**TBL2 WD_REPEATS_REGION domain-containing protein, Gallus gallus**

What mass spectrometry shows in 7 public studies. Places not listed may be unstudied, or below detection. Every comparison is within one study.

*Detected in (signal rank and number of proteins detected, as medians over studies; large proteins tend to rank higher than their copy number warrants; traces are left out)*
embryonic fibroblasts — no. 820 of 2300 (1 study)
bursa of Fabricius (Gallus gallus with Reticuloendotheliosis virus) — no. 1600 of 5600 (1 study)
liver — no. 2100 of 5300 (1 study)
chondrogenic micromass culture — no. 2900 of 5900 (1 study)
midbrain — no. 3400 of 5800 (1 study)
brain — no. 4100 of 6300 (1 study)

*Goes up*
day 15 vs day 1 of chondrogenic culture — chondrogenic micromass cultures from chicken embryonic limb bud chondroprogenitor cells — 1.9-fold (n=3)
day 6 vs day 1 of chondrogenic culture — chondrogenic micromass cultures from chicken embryonic limb bud chondroprogenitor cells — 1.6-fold (n=3)

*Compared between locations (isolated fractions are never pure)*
migrasomes (collagen) vs cell body — Gallus gallus embryo cells — 1.3-fold lower (n=3)